# Eggerthella lenta AB8n2 culture supernatant versus uninoculated EDM1 medium, no added acetate, 50 h

Strain AB8n2 of the human gut bacterium Eggerthella lenta was grown anaerobically in defined EDM1 medium without added acetate. Its supernatant at 50 hours was compared with sterile medium incubated in parallel. The species cannot ferment sugars and instead catabolizes arginine to citrulline and ornithine to generate ATP.

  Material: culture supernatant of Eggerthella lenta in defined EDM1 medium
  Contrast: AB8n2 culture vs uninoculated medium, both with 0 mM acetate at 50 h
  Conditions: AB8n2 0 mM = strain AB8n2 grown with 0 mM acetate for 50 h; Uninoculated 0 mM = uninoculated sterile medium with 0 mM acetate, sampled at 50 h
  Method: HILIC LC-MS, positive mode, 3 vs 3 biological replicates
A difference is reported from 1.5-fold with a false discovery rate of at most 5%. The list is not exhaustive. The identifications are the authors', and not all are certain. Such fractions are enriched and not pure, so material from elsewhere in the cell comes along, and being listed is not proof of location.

Of 89 compounds compared, 10 were higher and 5 lower in “AB8n2 0 mM” than in “Uninoculated 0 mM”.

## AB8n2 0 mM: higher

| name | fold change | q |
| --- | --- | --- |
| Ornithine | 190x | 0.0007 |
| Citrulline | 140x | 0.0004 |
| Thymine | 7.8x | 0.002 |
| Homocitrulline | 4.5x | 0.004 |
| Glutamine | 3.8x | 0.001 |
| Glutamic acid | 2.5x | 0.02 |
| Dimethylarginine | 2.5x | 0.003 |

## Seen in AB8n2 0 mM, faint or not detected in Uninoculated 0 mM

| name | replicates detected |
| --- | --- |
| Nicotinamide riboside | 3/3 |
| Inosine | 3/3 |
| 5'-Methylthioadenosine | 3/3 |

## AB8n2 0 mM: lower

| name | fold change | q |
| --- | --- | --- |
| Val-Arg | 100x | 1e-05 |
| Guanine | 55x | 1e-05 |
| Adenine | 6.1x | 0.007 |
| Pro-Arg | 2.9x | 0.0002 |
| Ile-Arg | 1.9x | 0.002 |

Ornithine and citrulline accumulate more than 100-fold, consistent with arginine catabolism. Arginine-containing dipeptides such as Val-Arg and Pro-Arg decrease, as do guanine and adenine, pointing to uptake of these medium components.